Title: APEX2 proximity labelling of the mitochondrial intermembrane space in wild-type Saccharomyces cerevisiae, compared with a no-APEX control

Yeast cells grown on galactose expressed an engineered peroxidase (APEX) targeted to the mitochondrial intermembrane space. Mitochondria were isolated and briefly exposed to biotin-phenol and hydrogen peroxide, so that APEX tagged proteins within a few nanometres with biotin. Biotinylated proteins were then captured on streptavidin beads. Mitochondria from cells without APEX went through the same procedure to show which proteins bind the beads regardless of labelling.

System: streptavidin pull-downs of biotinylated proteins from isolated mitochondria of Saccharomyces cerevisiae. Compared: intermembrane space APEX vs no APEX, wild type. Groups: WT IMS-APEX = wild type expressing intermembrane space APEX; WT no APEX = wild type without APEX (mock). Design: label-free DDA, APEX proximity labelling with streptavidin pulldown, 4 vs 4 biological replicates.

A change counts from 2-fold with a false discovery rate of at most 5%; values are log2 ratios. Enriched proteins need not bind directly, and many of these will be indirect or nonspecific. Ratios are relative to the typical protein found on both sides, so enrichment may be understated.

Of 445 proteins compared, 178 were enriched.

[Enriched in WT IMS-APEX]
HFD1 [Q04458]: +5.5; OMS1 [Q06668]: +5.2; COX9 [P07255]: +5.1; ATP4 [P05626]: +5.1; YME2 [P32843]: +4.4; PDH1 [Q12428]: +3.8; TIM21 [P53220]: +3.7; LSC1 [P53598]: +3.4; AIM24 [P47127]: +3.3; MIS1 [P09440]: +3.3; IDH1 [P28834]: +3.2; ATP5 [P09457]: +3.2; AIM17 [P23180]: +3.2.
MGR1 [P25573]: +3.1; CIT1 [P00890]: +2.9; CBR1 [P38626]: +2.9; LSC2 [P53312]: +2.9; PSD1 [P39006]: +2.7; YIL077C [P40508]: +2.6; BCS1 [P32839]: +2.6; SCO1 [P23833]: +2.5; CIT3 [P43635]: +2.4; ATP3 [P38077]: +2.2; MAS1 [P10507]: +2.2; FMP25 [Q08023]: +2.0; RIM2 [P38127]: +2.0.
LYS12 [P40495]: +1.9; FAA1 [P30624]: +1.8; ENA1/ENA5/ENA2 [P13587]: +1.8; HSP60 [P19882]: +1.6.

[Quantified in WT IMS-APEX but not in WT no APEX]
AAC1 [P04710]: 4/4 replicates; HOS4 [P40480]: 4/4 replicates; YTA12 [P40341]: 4/4 replicates; QCR8 [P08525]: 4/4 replicates; CBP4 [P37267]: 4/4 replicates; RCF2 [P53721]: 4/4 replicates; AIM39 [Q08223]: 4/4 replicates; YBR255C-A [Q3E776]: 4/4 replicates.
AIM18 [P38884]: 4/4 replicates; MIC27 [P50945]: 4/4 replicates; ZTA1 [P38230]: 4/4 replicates; VPH1 [P32563]: 4/4 replicates; YPT31 [P38555]: 4/4 replicates; ATP19 [P81451]: 4/4 replicates; ALO1 [P54783]: 4/4 replicates; UTH1 [P36135]: 4/4 replicates.
PET100 [P38958]: 4/4 replicates; UGO1 [Q03327]: 4/4 replicates; TAZ1 [Q06510]: 4/4 replicates; TIM23 [P32897]: 4/4 replicates; TOM70 [P07213]: 4/4 replicates; ABF2 [Q02486]: 4/4 replicates; ERG6 [P25087]: 4/4 replicates; ATP7 [P30902]: 4/4 replicates.
MIC26 [P50087]: 4/4 replicates; COA1 [P40452]: 4/4 replicates; PMC1 [P38929]: 4/4 replicates; COX5B [P00425]: 4/4 replicates; SCO2 [P38072]: 4/4 replicates; YSC83 [P32792]: 4/4 replicates; YNL208W [P40159]: 4/4 replicates; SOM1 [Q05676]: 4/4 replicates.
BNA4 [P38169]: 4/4 replicates; SPG1 [P50088]: 4/4 replicates; YEA6 [P39953]: 4/4 replicates; SHY1 [P53266]: 4/4 replicates; PUT2 [P07275]: 4/4 replicates; HMG1 [P12683]: 4/4 replicates; FPR1 [P20081]: 4/4 replicates; COX11 [P19516]: 4/4 replicates.
ARG7 [Q04728]: 4/4 replicates; CMC2 [Q3E7A4]: 4/4 replicates; RPL7A [P05737]: 4/4 replicates; CMC1 [P36064]: 4/4 replicates; TIM54 [P47045]: 4/4 replicates; ODC1 [Q03028]: 4/4 replicates; SAM50 [P53969]: 4/4 replicates; TIM13 [P53299]: 4/4 replicates.
RPS10A/RPS10B [Q08745]: 4/4 replicates; RPS15 [Q01855]: 4/4 replicates; COX13 [P32799]: 4/4 replicates; MDM10 [P18409]: 4/4 replicates; GSC2 [P40989]: 4/4 replicates; CHO2 [P05374]: 4/4 replicates; MSP1 [P28737]: 4/4 replicates; LCB2 [P40970]: 4/4 replicates.
COX16 [P47081]: 4/4 replicates; GPM1 [P00950]: 4/4 replicates; YJU3 [P28321]: 4/4 replicates; IDP3 [P53982]: 4/4 replicates; NCA2 [Q12374]: 4/4 replicates; HEM25 [Q07534]: 4/4 replicates; ETR1 [P38071]: 4/4 replicates; NSG2 [P53898]: 4/4 replicates.
YKL133C [P36066]: 4/4 replicates; TCD2 [P36101]: 4/4 replicates; HTB2 [P02294]: 4/4 replicates; TCB1 [Q12466]: 4/4 replicates; FKS1 [P38631]: 4/4 replicates; ATG44 [Q2V2P4]: 4/4 replicates; BIO5 [P53744]: 4/4 replicates; FAA4 [P47912]: 4/4 replicates.
YPT7 [P32939]: 4/4 replicates; MCP2 [Q06567]: 4/4 replicates; HXT7 [P39004]: 4/4 replicates; COX10 [P21592]: 4/4 replicates; LEU5 [P38702]: 4/4 replicates; YPQ1 [Q12010]: 4/4 replicates; FIS1 [P40515]: 4/4 replicates; MRS4 [P23500]: 4/4 replicates.
SFC1 [P33303]: 4/4 replicates; YET1 [P35723]: 4/4 replicates; SAL1 [D6W196]: 4/4 replicates; OXA1 [P39952]: 4/4 replicates; RAS2 [P01120]: 4/4 replicates; MIC12 [P38341]: 4/4 replicates; UBX2 [Q04228]: 4/4 replicates; TOM40 [P23644]: 4/4 replicates.
PEX11 [Q12462]: 4/4 replicates; PAM16 [P42949]: 4/4 replicates; TY1B-PR1 [P0C2I9]: 4/4 replicates; NDC1 [P32500]: 4/4 replicates; YVC1 [Q12324]: 4/4 replicates; LCB1 [P25045]: 4/4 replicates; MRX3 [P38172]: 4/4 replicates; RPS29A [P41057]: 4/4 replicates.
GPP1 [P41277]: 4/4 replicates; MSS51 [P32335]: 4/4 replicates; SAM37 [P50110]: 4/4 replicates; COQ2 [P32378]: 4/4 replicates; FZO1 [P38297]: 4/4 replicates; SPF1 [P39986]: 4/4 replicates; AGC1 [Q12482]: 4/4 replicates; YPL109C [Q02981]: 4/4 replicates.
FRA1 [Q07825]: 4/4 replicates; DIP5 [P53388]: 4/4 replicates; MMT1 [Q03218]: 4/4 replicates; ACH1 [P32316]: 4/4 replicates; RPL35B/RPL35A [P0CX85]: 4/4 replicates; FMP30 [Q02883]: 4/4 replicates; RPS9B [P05755]: 4/4 replicates; PET494 [P07390]: 4/4 replicates.
PET117 [Q02771]: 4/4 replicates; YMC1 [P32331]: 4/4 replicates; DPM1 [P14020]: 4/4 replicates; MDM38 [Q08179]: 4/4 replicates; AFG3 [P39925]: 4/4 replicates; SEC4 [P07560]: 4/4 replicates; PAM18 [Q07914]: 4/4 replicates; ATP18 [P81450]: 4/4 replicates.
MRX9 [Q07349]: 4/4 replicates; ERG4 [P25340]: 4/4 replicates; YLH47 [Q06493]: 4/4 replicates; VAC8 [P39968]: 4/4 replicates; GSF2 [Q04697]: 4/4 replicates; TGL2 [P54857]: 4/4 replicates; FUM1 [P08417]: 4/4 replicates; UPS1 [Q05776]: 4/4 replicates.
ARF2 [P19146]: 4/4 replicates; NUP170 [P38181]: 4/4 replicates; SAM35 [P14693]: 4/4 replicates; SEN2 [P16658]: 4/4 replicates; POM152 [P39685]: 4/4 replicates; PUT1 [P09368]: 4/4 replicates; TCD1 [P38756]: 4/4 replicates; GEM1 [P39722]: 4/4 replicates.
NUP157 [P40064]: 4/4 replicates; ADK1 [P07170]: 4/4 replicates; MTM1 [P53320]: 4/4 replicates; INA22 [P40576]: 4/4 replicates; YMC2 [P38087]: 4/4 replicates; MRPL11 [P36521]: 4/4 replicates; VHT1 [P53241]: 4/4 replicates; CPR1 [P14832]: 4/4 replicates.
GAL10 [P04397]: 4/4 replicates; ATP23 [P53722]: 4/4 replicates; MMR1 [Q06324]: 4/4 replicates; TCB3 [Q03640]: 4/4 replicates.

Many enriched proteins sit in or face the intermembrane space, such as OMS1, COX9, YME2, TIM21 and MGR1, a subunit of the i-AAA protease supercomplex. Abundant matrix enzymes such as CIT1, IDH1 and LSC1 are also enriched, but less strongly than with a matrix-targeted enzyme. Plasma-membrane eisosome proteins (PIL1, LSP1) and small GTPases (RHO1, CDC42) probably come from other membranes that co-purify with crude mitochondria.